A0A2R8YDQ0 – Vacuolar protein sorting-associated protein 33B, Homo sapiens

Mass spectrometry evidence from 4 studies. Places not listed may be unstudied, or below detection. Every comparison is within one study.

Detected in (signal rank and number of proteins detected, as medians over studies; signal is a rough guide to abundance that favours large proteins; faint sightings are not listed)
T-ALL cells [no. 2900 of 7500 (1 study)]
gingival fibroblasts (Homo sapiens with Human alphaherpesvirus 1) [no. 2500 of 5200 (1 study)]
Kasumi-1 cells [no. 2400 of 4200 (1 study)]

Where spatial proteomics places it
cytosol [SGBS preadipocytes]